**TG 18:3_18:3_18:3**

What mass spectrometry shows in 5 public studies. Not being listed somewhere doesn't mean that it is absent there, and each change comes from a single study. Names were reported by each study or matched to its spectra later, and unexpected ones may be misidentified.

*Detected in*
• aerial parts (Arabidopsis thaliana)	1 study
• shoot (Arabidopsis thaliana)	1 study
• skeletal muscle (Danio rerio)	1 study
• stool (Homo sapiens)	1 study
• superior frontal grey matter (Homo sapiens)	1 study
• superior frontal white matter (Homo sapiens)	1 study
• superior parietal grey matter (Homo sapiens)	1 study
• superior parietal white matter (Homo sapiens)	1 study
• adipose tissue (Mus musculus)	1 study
• aerial parts (Oryza sativa)	1 study
• aerial parts (Solanum melongena)	1 study

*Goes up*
• heat stress (38 °C, 1 day) vs control (22 °C) [upper-ground parts of 17-day-old Arabidopsis thaliana Col-0 plants grown on agar plates]: 9.9× (n=3)